**SSRP1 – FACT complex subunit SSRP1 in Gallus gallus [Q04678]**

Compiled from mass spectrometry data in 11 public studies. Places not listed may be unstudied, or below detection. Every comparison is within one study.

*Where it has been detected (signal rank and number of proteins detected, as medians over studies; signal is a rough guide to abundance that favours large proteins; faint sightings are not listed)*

bursa of Fabricius (Gallus gallus with Reticuloendotheliosis virus) — #150 of 5600 (1 study)
DT40 cells — #400 of 5100 (2 studies)
chondrogenic micromass culture — #640 of 5900 (1 study)
DF-1 cells — #970 of 2800 (1 study)
DF-1 cells (Gallus gallus with Infectious bursal disease virus) — #1000 of 2900 (1 study)
midbrain — #1600 of 5800 (1 study)
liver — #1800 of 5300 (1 study)
brain — #1900 of 6300 (1 study)
embryonic fibroblasts — #1600 of 2300 (1 study)

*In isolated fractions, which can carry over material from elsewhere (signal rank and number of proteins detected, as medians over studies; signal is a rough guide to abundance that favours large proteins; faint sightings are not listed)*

DT40 cells, chromatin — #51 of 4200 (1 study)
cultured cells, chromosome scaffold — #29 of 99 (1 study)

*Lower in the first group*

day 15 vs day 1 of chondrogenic culture, in chondrogenic micromass cultures from chicken embryonic limb bud chondroprogenitor cells: 1.9x (n=3)

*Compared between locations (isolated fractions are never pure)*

migrasomes (collagen) vs cell body, in Gallus gallus embryo cells: 1.8x lower (n=3)
migrasomes (trypsin) vs cell body, in Gallus gallus embryo cells: 1.9x lower (n=2)